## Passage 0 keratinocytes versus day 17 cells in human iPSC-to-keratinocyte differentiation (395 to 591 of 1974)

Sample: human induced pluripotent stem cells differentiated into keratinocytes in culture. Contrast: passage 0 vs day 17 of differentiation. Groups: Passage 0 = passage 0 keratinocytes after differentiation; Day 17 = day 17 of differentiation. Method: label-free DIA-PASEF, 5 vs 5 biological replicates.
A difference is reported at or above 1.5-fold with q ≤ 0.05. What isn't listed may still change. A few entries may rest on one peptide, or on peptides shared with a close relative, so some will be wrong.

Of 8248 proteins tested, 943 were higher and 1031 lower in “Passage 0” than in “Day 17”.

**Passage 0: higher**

| symbol | protein id | name | factor | replicates agreeing |
| --- | --- | --- | --- | --- |
| LIMS2 | Q7Z4I7 | LIM and senescent cell antigen-like-containing domain protein 2 | 2.9x | 5/5 |
| CAVIN3 | Q969G5 | Caveolae-associated protein 3 | 2.9x | 5/5 |
| RIGI | O95786 | Antiviral innate immune response receptor RIG-I | 2.9x | 5/5 |
| KRT79 | Q5XKE5 | Keratin, type II cytoskeletal 79 | 2.9x | 4/5 |
| NOL12 | Q9UGY1 | Nucleolar protein 12 | 2.9x | 3/3 |
| IRF7 | Q92985 | Interferon regulatory factor 7 | 2.9x | 4/4 |
| JAM3 | Q9BX67 | Junctional adhesion molecule C | 2.9x | 2/2 |
| PARD6G | Q9BYG4 | Partitioning defective 6 homolog gamma | 2.9x | 5/5 |
| PALLD | Q8WX93 | Palladin | 2.9x | 5/5 |
| PRR11 | Q96HE9 | Proline-rich protein 11 | 2.8x | 3/3 |
| PLK1 | P53350 | Serine/threonine-protein kinase PLK1 | 2.8x | 4/4 |
| KRT15 | P19012 | Keratin, type I cytoskeletal 15 | 2.8x | 5/5 |
| ANLN | Q9NQW6 | Anillin | 2.8x | 5/5 |
| LAMB4 | A4D0S4 | Laminin subunit beta-4 | 2.8x | 4/4 |
| DDX60L | Q5H9U9 | Probable ATP-dependent RNA helicase DDX60-like | 2.8x | 5/5 |
| SYNPO | Q8N3V7 | Synaptopodin | 2.8x | 4/4 |
| NFKBIB | Q15653 | NF-kappa-B inhibitor beta | 2.8x | 2/2 |
| MICOS13 | Q5XKP0 | MICOS complex subunit MIC13 | 2.8x | 3/3 |
| HELZ2 | Q9BYK8 | 3'-5' exoribonuclease HELZ2 | 2.8x | 5/5 |
| AK4 | P27144 | Adenylate kinase 4, mitochondrial | 2.8x | 5/5 |
| SLC35A4 | L0R6Q1 | SLC35A4 upstream open reading frame protein | 2.8x | 4/4 |
| CMPK2 | Q5EBM0 | UMP-CMP kinase 2, mitochondrial | 2.8x | 5/5 |
| NAV2 | Q8IVL1 | Neuron navigator 2 | 2.7x | 5/5 |
| STON2 | Q8WXE9 | Stonin-2 | 2.7x | 5/5 |
| SLC7A1 | P30825 | High affinity cationic amino acid transporter 1 | 2.7x | 5/5 |
| TP63 | Q9H3D4 | Tumor protein 63 | 2.7x | 5/5 |
| PRDM11 | Q9NQV5 | PR domain-containing protein 11 | 2.7x | 2/2 |
| PWWP3A | Q2TAK8 | PWWP domain-containing DNA repair factor 3A | 2.7x | 2/2 |
| RAB38 | P57729 | Ras-related protein Rab-38 | 2.7x | 5/5 |
| IFIT2 | P09913 | Interferon-induced protein with tetratricopeptide repeats 2 | 2.7x | 5/5 |
| SIRPA | P78324 | Tyrosine-protein phosphatase non-receptor type substrate 1 | 2.7x | 5/5 |
| JPT1 | Q9UK76 | Jupiter microtubule associated homolog 1 | 2.7x | 5/5 |
| TGFB1I1 | O43294 | Transforming growth factor beta-1-induced transcript 1 protein | 2.7x | 5/5 |
| CAV1 | Q03135 | Caveolin-1 | 2.7x | 5/5 |
| FAR2 | Q96K12 | Fatty acyl-CoA reductase 2 | 2.7x | 5/5 |
| MCC | P23508 | Colorectal mutant cancer protein | 2.7x | 5/5 |
| PHLDB2 | Q86SQ0 | Pleckstrin homology-like domain family B member 2 | 2.7x | 5/5 |
| TNFRSF21 | O75509 | Tumor necrosis factor receptor superfamily member 21 | 2.7x | 5/5 |
| LAD1 | O00515 | Ladinin-1 | 2.6x | 5/5 |
| FAM222B | Q8WU58 | Protein FAM222B | 2.6x | 5/5 |
| NEXN | Q0ZGT2 | Nexilin | 2.6x | 5/5 |
| COL16A1 | Q07092 | Collagen alpha-1(XVI) chain | 2.6x | 5/5 |
| HERC5 | Q9UII4 | E3 ISG15--protein ligase HERC5 | 2.6x | 5/5 |
| RUNX1 | Q01196 | Runt-related transcription factor 1 | 2.6x | 5/5 |
| PDE7A | Q13946 | High affinity 3',5'-cyclic-AMP phosphodiesterase 7A | 2.6x | 4/4 |
| TK1 | P04183 | Thymidine kinase, cytosolic | 2.6x | 5/5 |
| R3HDM4 | Q96D70 | R3H domain-containing protein 4 | 2.6x | 3/3 |
| FAT2 | Q9NYQ8 | Protocadherin Fat 2 | 2.6x | 5/5 |
| SLC38A2 | Q96QD8 | Sodium-coupled neutral amino acid symporter 2 | 2.6x | 5/5 |
| DKK3 | Q9UBP4 | Dickkopf-related protein 3 | 2.6x | 5/5 |
| MPV17L2 | Q567V2 | Mpv17-like protein 2 | 2.6x | 5/5 |
| ESS2 | Q96DF8 | Splicing factor ESS-2 homolog | 2.6x | 5/5 |
| BMP2K | Q9NSY1 | BMP-2-inducible protein kinase | 2.6x | 5/5 |
| EIF1 | P41567 | Eukaryotic translation initiation factor 1 | 2.5x | 5/5 |
| SLC39A14 | Q15043 | Metal cation symporter ZIP14 | 2.5x | 5/5 |
| SH3PXD2A | Q5TCZ1 | SH3 and PX domain-containing protein 2A | 2.5x | 5/5 |
| SSC4D | Q8WTU2 | Scavenger receptor cysteine-rich domain-containing group B protein | 2.5x | 5/5 |
| IGFL2 | Q6UWQ7 | Insulin growth factor-like family member 2 | 2.5x | 5/5 |
| TPX2 | Q9ULW0 | Targeting protein for Xklp2 | 2.5x | 5/5 |
| CDKN1A | P38936 | Cyclin-dependent kinase inhibitor 1 | 2.5x | 5/5 |
| AFAP1L2 | Q8N4X5 | Actin filament-associated protein 1-like 2 | 2.5x | 5/5 |
| TRIM25 | Q14258 | E3 ubiquitin/ISG15 ligase TRIM25 | 2.5x | 5/5 |
| TACC3 | Q9Y6A5 | Transforming acidic coiled-coil-containing protein 3 | 2.5x | 5/5 |
| TRAF3IP2 | O43734 | E3 ubiquitin ligase TRAF3IP2 | 2.5x | 5/5 |
| PSMF1 | Q92530 | Proteasome inhibitor PI31 subunit | 2.5x | 5/5 |
| IFI16 | Q16666 | Gamma-interferon-inducible protein 16 | 2.5x | 5/5 |
| TRIR | Q9BQ61 | Telomerase RNA component interacting RNase | 2.5x | 5/5 |
| SLC7A8 | Q9UHI5 | Large neutral amino acids transporter small subunit 2 | 2.5x | 4/4 |
| CCNB1 | P14635 | G2/mitotic-specific cyclin-B1 | 2.5x | 5/5 |
| CARMIL1 | Q5VZK9 | F-actin-uncapping protein LRRC16A | 2.5x | 5/5 |
| NMI | Q13287 | N-myc-interactor | 2.5x | 5/5 |
| FRMD6 | Q96NE9 | FERM domain-containing protein 6 | 2.5x | 5/5 |
| GLRX | P35754 | Glutaredoxin-1 | 2.5x | 3/3 |
| TYMP | P19971 | Thymidine phosphorylase | 2.5x | 5/5 |
| RIN1 | Q13671 | Ras and Rab interactor 1 | 2.5x | 5/5 |
| TIGAR | Q9NQ88 | Fructose-2,6-bisphosphatase TIGAR | 2.5x | 5/5 |
| DDX60 | Q8IY21 | Probable ATP-dependent RNA helicase DDX60 | 2.5x | 5/5 |
| DUOX1 | Q9NRD9 | Dual oxidase 1 | 2.5x | 2/2 |
| PPP1R14A | Q96A00 | Protein phosphatase 1 regulatory subunit 14A | 2.4x | 5/5 |
| CXCL14 | O95715 | C-X-C motif chemokine 14 | 2.4x | 4/5 |
| GEN1 | Q17RS7 | Flap endonuclease GEN homolog 1 | 2.4x | 4/4 |
| ALKBH6 | Q3KRA9 | Probable RNA/DNA demethylase ALKBH6 | 2.4x | 4/5 |
| TRIML2 | Q8N7C3 | Probable E3 ubiquitin-protein ligase TRIML2 | 2.4x | 5/5 |
| RBBP8 | Q99708 | DNA endonuclease RBBP8 | 2.4x | 4/5 |
| PLSCR1 | O15162 | Phospholipid scramblase 1 | 2.4x | 5/5 |
| STAT2 | P52630 | Signal transducer and activator of transcription 2 | 2.4x | 5/5 |
| CBR3 | O75828 | Carbonyl reductase [NADPH] 3 | 2.4x | 5/5 |
| MELK | Q14680 | Maternal embryonic leucine zipper kinase | 2.4x | 5/5 |
| TAGLN | Q01995 | Transgelin | 2.4x | 5/5 |
| NOP16 | Q9Y3C1 | Nucleolar protein 16 | 2.4x | 5/5 |
| TANC1 | Q9C0D5 | Protein TANC1 | 2.4x | 5/5 |
| MBP | P02686 | Myelin basic protein | 2.4x | 5/5 |
| ZC3H4 | Q9UPT8 | Zinc finger CCCH domain-containing protein 4 | 2.4x | 5/5 |
| PDLIM5 | Q96HC4 | PDZ and LIM domain protein 5 | 2.4x | 5/5 |
| IDI1 | Q13907 | Isopentenyl-diphosphate Delta-isomerase 1 | 2.4x | 5/5 |
| DOCK5 | Q9H7D0 | Dedicator of cytokinesis protein 5 | 2.4x | 5/5 |
| RRM1 | P23921 | Ribonucleoside-diphosphate reductase large subunit | 2.4x | 5/5 |
| CYFIP2 | Q96F07 | Cytoplasmic FMR1-interacting protein 2 | 2.4x | 5/5 |

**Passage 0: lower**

| symbol | protein id | description | factor | replicates agreeing |
| --- | --- | --- | --- | --- |
| TNFRSF10C | O14798 | Tumor necrosis factor receptor superfamily member 10C | 3.2x | 5/5 |
| CXXC5 | Q7LFL8 | CXXC-type zinc finger protein 5 | 3.2x | 4/4 |
| RBM47 | A0AV96 | RNA-binding protein 47 | 3.2x | 5/5 |
| PPT2 | Q9UMR5 | Lysosomal thioesterase PPT2 | 3.2x | 5/5 |
| HEBP2 | Q9Y5Z4 | Heme-binding protein 2 | 3.2x | 5/5 |
| CD63 | P08962 | CD63 antigen | 3.2x | 5/5 |
| SLC39A1 | Q9NY26 | Zinc transporter ZIP1 | 3.2x | 5/5 |
| PTN | P21246 | Pleiotrophin | 3.2x | 5/5 |
| SCAMP4 | Q969E2 | Secretory carrier-associated membrane protein 4 | 3.1x | 5/5 |
| TST | Q16762 | Thiosulfate sulfurtransferase | 3.1x | 5/5 |
| RAB11FIP1 | Q6WKZ4 | Rab11 family-interacting protein 1 | 3.1x | 5/5 |
| PLEKHA6 | Q9Y2H5 | Pleckstrin homology domain-containing family A member 6 | 3.1x | 5/5 |
| NR2F2 | P24468 | COUP transcription factor 2 | 3.1x | 5/5 |
| CRACD | Q6ZU35 | Capping protein-inhibiting regulator of actin dynamics | 3.1x | 3/3 |
| EPCAM | P16422 | Epithelial cell adhesion molecule | 3.1x | 5/5 |
| SLC18B1 | Q6NT16 | MFS-type transporter SLC18B1 | 3.1x | 2/2 |
| UBASH3A | P57075 | Ubiquitin-associated and SH3 domain-containing protein A | 3.1x | 2/2 |
| SPPL2B | Q8TCT7 | Signal peptide peptidase-like 2B | 3.1x | 5/5 |
| ACADS | P16219 | Short-chain specific acyl-CoA dehydrogenase, mitochondrial | 3.1x | 4/4 |
| RAB11FIP4 | Q86YS3 | Rab11 family-interacting protein 4 | 3x | 3/3 |
| FZD7 | O75084 | Frizzled-7 | 3x | 2/2 |
| CISD1 | Q9NZ45 | CDGSH iron-sulfur domain-containing protein 1 | 3x | 5/5 |
| ATN1 | P54259 | Atrophin-1 | 3x | 4/4 |
| CRYBG2 | Q8N1P7 | Beta/gamma crystallin domain-containing protein 2 | 3x | 5/5 |
| RAB29 | O14966 | Ras-related protein Rab-7L1 | 3x | 5/5 |
| AIF1L | Q9BQI0 | Allograft inflammatory factor 1-like | 3x | 3/3 |
| CTSC | P53634 | Dipeptidyl peptidase 1 | 3x | 5/5 |
| GLT8D1 | Q68CQ7 | Glycosyltransferase 8 domain-containing protein 1 | 3x | 5/5 |
| SLC11A2 | P49281 | Natural resistance-associated macrophage protein 2 | 3x | 5/5 |
| TSPAN6 | O43657 | Tetraspanin-6 | 3x | 5/5 |
| PKP2 | Q99959 | Plakophilin-2 | 3x | 5/5 |
| MFGE8 | Q08431 | Lactadherin | 3x | 5/5 |
| SLC6A6 | P31641 | Sodium- and chloride-dependent taurine transporter | 3x | 2/2 |
| NEU1 | Q99519 | Sialidase-1 | 3x | 5/5 |
| NCBP2AS2 | Q69YL0 | Protein NCBP2AS2 | 3x | 5/5 |
| MOXD1 | Q6UVY6 | DBH-like monooxygenase protein 1 | 3x | 5/5 |
| OCLN | Q16625 | Occludin | 2.9x | 5/5 |
| TSPAN15 | O95858 | Tetraspanin-15 | 2.9x | 2/2 |
| SEMA3A | Q14563 | Semaphorin-3A | 2.9x | 5/5 |
| STEAP3 | Q658P3 | Metalloreductase STEAP3 | 2.9x | 5/5 |
| ABHD11 | Q8NFV4 | sn-1-specific diacylglycerol lipase ABHD11 | 2.9x | 5/5 |
| GALK1 | P51570 | Galactokinase | 2.9x | 5/5 |
| NES | P48681 | Nestin | 2.9x | 5/5 |
| ABHD12 | Q8N2K0 | Lysophosphatidylserine lipase ABHD12 | 2.9x | 5/5 |
| LLGL2 | Q6P1M3 | LLGL scribble cell polarity complex component 2 | 2.9x | 5/5 |
| HDHD3 | Q9BSH5 | Haloacid dehalogenase-like hydrolase domain-containing protein 3 | 2.9x | 5/5 |
| FUCA2 | Q9BTY2 | Plasma alpha-L-fucosidase | 2.9x | 5/5 |
| KRT85 | P78386 | Keratin, type II cuticular Hb5 | 2.9x | 5/5 |
| CGN | Q9P2M7 | Cingulin | 2.9x | 5/5 |
| EPHX1 | P07099 | Epoxide hydrolase 1 | 2.9x | 5/5 |
| SCEL | O95171 | Sciellin | 2.9x | 5/5 |
| EPS8L1 | Q8TE68 | Epidermal growth factor receptor kinase substrate 8-like protein 1 | 2.8x | 5/5 |
| CYB5R2 | Q6BCY4 | NADH-cytochrome b5 reductase 2 | 2.8x | 5/5 |
| TBC1D1 | Q86TI0 | TBC1 domain family member 1 | 2.8x | 5/5 |
| EPB41 | P11171 | Protein 4.1 | 2.8x | 5/5 |
| FAM3C | Q92520 | Protein FAM3C | 2.8x | 5/5 |
| BDH1 | Q02338 | D-beta-hydroxybutyrate dehydrogenase, mitochondrial | 2.8x | 5/5 |
| CLDN7 | O95471 | Claudin-7 | 2.8x | 5/5 |
| TMEM231 | Q9H6L2 | Transmembrane protein 231 | 2.8x | 5/5 |
| TMEM254 | Q8TBM7 | Transmembrane protein 254 | 2.8x | 2/2 |
| FUCA1 | P04066 | Tissue alpha-L-fucosidase | 2.8x | 5/5 |
| GPD2 | P43304 | Glycerol-3-phosphate dehydrogenase, mitochondrial | 2.8x | 5/5 |
| COBLL1 | Q53SF7 | Cordon-bleu protein-like 1 | 2.8x | 5/5 |
| CARHSP1 | Q9Y2V2 | Calcium-regulated heat-stable protein 1 | 2.8x | 5/5 |
| SULT1A1 | P50225 | Sulfotransferase 1A1 | 2.8x | 5/5 |
| TCAF2 | A6NFQ2 | TRPM8 channel-associated factor 2 | 2.8x | 5/5 |
| CLTA | P09496 | Clathrin light chain A | 2.8x | 5/5 |
| MACROD2 | A1Z1Q3 | ADP-ribose glycohydrolase MACROD2 | 2.7x | 2/2 |
| CCN2 | P29279 | CCN family member 2 | 2.7x | 5/5 |
| DCLK2 | Q8N568 | Serine/threonine-protein kinase DCLK2 | 2.7x | 3/3 |
| PPL | O60437 | Periplakin | 2.7x | 5/5 |
| TOR4A | Q9NXH8 | Torsin-4A | 2.7x | 4/4 |
| NDRG2 | Q9UN36 | Protein NDRG2 | 2.7x | 5/5 |
| ZBTB34 | Q8NCN2 | Zinc finger and BTB domain-containing protein 34 | 2.7x | 5/5 |
| TXNIP | Q9H3M7 | Thioredoxin-interacting protein | 2.7x | 5/5 |
| CLMN | Q96JQ2 | Calmin | 2.7x | 5/5 |
| HDAC5 | Q9UQL6 | Histone deacetylase 5 | 2.7x | 4/4 |
| LIN7C | Q9NUP9 | Protein lin-7 homolog C | 2.7x | 5/5 |
| MAPT | P10636 | Microtubule-associated protein tau | 2.7x | 5/5 |
| CCT6B | Q92526 | T-complex protein 1 subunit zeta-2 | 2.7x | 5/5 |
| KIF13B | Q9NQT8 | Kinesin-like protein KIF13B | 2.7x | 5/5 |
| RCSD1 | Q6JBY9 | CapZ-interacting protein | 2.7x | 4/4 |
| ATP11B | Q9Y2G3 | Phospholipid-transporting ATPase IF | 2.6x | 5/5 |
| EZR | P15311 | Ezrin | 2.6x | 5/5 |
| PDLIM3 | Q53GG5 | PDZ and LIM domain protein 3 | 2.6x | 4/4 |
| ANXA6 | P08133 | Annexin A6 | 2.6x | 5/5 |
| LRRC1 | Q9BTT6 | Leucine-rich repeat-containing protein 1 | 2.6x | 5/5 |
| EIF1AX | P47813 | Eukaryotic translation initiation factor 1A, X-chromosomal | 2.6x | 5/5 |
| COL4A2 | P08572 | Collagen alpha-2(IV) chain | 2.6x | 5/5 |
| SYNGR2 | O43760 | Synaptogyrin-2 | 2.6x | 5/5 |
| SAT2 | Q96F10 | Thialysine N-epsilon-acetyltransferase | 2.6x | 5/5 |
| MYADM | Q96S97 | Myeloid-associated differentiation marker | 2.6x | 5/5 |
| EPB41L5 | Q9HCM4 | Band 4.1-like protein 5 | 2.6x | 5/5 |
| SH3GLB2 | Q9NR46 | Endophilin-B2 | 2.6x | 5/5 |
| BCL7C | Q8WUZ0 | B-cell CLL/lymphoma 7 protein family member C | 2.6x | 5/5 |
| BID | P55957 | BH3-interacting domain death agonist | 2.6x | 5/5 |
| MANBA | O00462 | Beta-mannosidase | 2.6x | 5/5 |
| CAST | P20810 | Calpastatin | 2.5x | 5/5 |
| TMEM120A | Q9BXJ8 | Transmembrane protein 120A | 2.5x | 5/5 |